# Ntan1 (N-terminal asparagine amidase), Rattus norvegicus

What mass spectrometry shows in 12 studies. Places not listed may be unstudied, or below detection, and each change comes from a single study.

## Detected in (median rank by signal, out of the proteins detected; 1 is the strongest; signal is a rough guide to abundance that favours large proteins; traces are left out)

- INS-1E cells  no. 2700 of 10000 (1 study)
- thymus  no. 1700 of 3800 (1 study)
- cultured neuronal cells  no. 2400 of 6300 (1 study)
- heart primordium  no. 2600 of 7200 (1 study)
- prostate  no. 2100 of 3900 (1 study)
- PC12 cells  no. 2300 of 3900 (1 study)
- primitive heart tube  no. 3100 of 7100 (1 study)
- astrocytes  no. 2300 of 3700 (1 study)
- cerebellar white matter  no. 3000 of 4900 (1 study)
- cardiomyocytes  no. 3200 of 5500 (1 study)
- heart  no. 3300 of 5500 (2 studies, 2600 to 4100)
- right atrium  no. 4000 of 5700 (1 study)

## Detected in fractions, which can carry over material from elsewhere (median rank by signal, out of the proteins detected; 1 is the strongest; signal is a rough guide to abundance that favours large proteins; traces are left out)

- INS-1E cells, cytoplasm  no. 1200 of 6800 (1 study)

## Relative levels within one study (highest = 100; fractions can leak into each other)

- fractions of INS-1E cells: cytoplasm 100, whole 25, nucleus 2, membranes 1

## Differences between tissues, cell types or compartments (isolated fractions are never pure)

- cytoplasm vs total lysate — Rattus norvegicus INS-1E cells — 2.7-fold higher (n=3)
- membrane fraction vs total lysate — Rattus norvegicus INS-1E cells — 29-fold lower (n=3)
- nucleus vs total lysate — Rattus norvegicus INS-1E cells — 11-fold lower (n=3)